Title: Human HT-29 colorectal cancer cells after CAVIN1 siRNA knockdown versus control siRNA

CAVIN1 (also called PTRF) is a structural component of caveolae, the small flask-shaped invaginations of the plasma membrane. It is enriched in a mesenchymal-like, stroma-rich subtype of colorectal tumours. HT-29 colorectal adenocarcinoma cells were transfected with a CAVIN1 siRNA or a non-targeting siRNA, and whole-cell proteomes were compared 72 hours later.

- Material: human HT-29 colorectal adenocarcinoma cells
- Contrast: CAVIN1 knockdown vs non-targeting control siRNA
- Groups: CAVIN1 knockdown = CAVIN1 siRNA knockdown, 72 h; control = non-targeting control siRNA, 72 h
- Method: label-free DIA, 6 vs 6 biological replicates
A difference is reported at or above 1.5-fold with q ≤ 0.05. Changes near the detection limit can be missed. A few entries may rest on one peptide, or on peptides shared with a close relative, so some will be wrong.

Of 9102 proteins compared, 13 were higher and 7 lower in “CAVIN1 knockdown” than in “control”.

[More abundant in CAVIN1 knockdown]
symbol	accession	description	fold
COL11A1	P12107	Collagen alpha-1(XI) chain	2.6x
NDUFA4L2	Q9NRX3	NADH dehydrogenase [ubiquinone] 1 alpha subcomplex subunit 4-like 2	2.4x
SERPINF1	P36955	Pigment epithelium-derived factor	2.4x
SUMO2	P61956	Small ubiquitin-related modifier 2	1.7x
ACAP1	Q15027	Arf-GAP with coiled-coil, ANK repeat and PH domain-containing protein 1	1.7x
C4A	P0C0L4	Complement C4-A	1.7x
MPP2	Q14168	MAGUK p55 subfamily member 2	1.6x
TSPAN1	O60635	Tetraspanin-1	1.6x
MACROH2A2	Q9P0M6	Core histone macro-H2A.2	1.6x
KCNK6	Q9Y257	Potassium channel subfamily K member 6	1.6x
KCTD20	Q7Z5Y7	BTB/POZ domain-containing protein KCTD20	1.5x
FAM241B	Q96D05	Protein FAM241B	1.5x
VSIR	Q9H7M9	V-type immunoglobulin domain-containing suppressor of T-cell activation	1.5x

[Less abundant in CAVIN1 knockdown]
symbol	accession	protein_name	fold
RBP1	P09455	Retinol-binding protein 1	4.9x
TMEM106A	Q96A25	Transmembrane protein 106A	3.3x
VIM	P08670	Vimentin	2.8x
SLC2A3	P11169	Solute carrier family 2, facilitated glucose transporter member 3	2.7x
CAVIN1	Q6NZI2	Caveolae-associated protein 1	2.4x
IYD	Q6PHW0	Iodotyrosine deiodinase 1	1.8x
PIGL	Q9Y2B2	N-acetylglucosaminyl-phosphatidylinositol de-N-acetylase	1.5x

A small number of proteins change besides CAVIN1 itself. Among them, the mesenchymal intermediate filament vimentin and retinol-binding protein 1 fall, which fits a link between CAVIN1 and mesenchymal features. Off-target effects on some of the smaller changes cannot be excluded.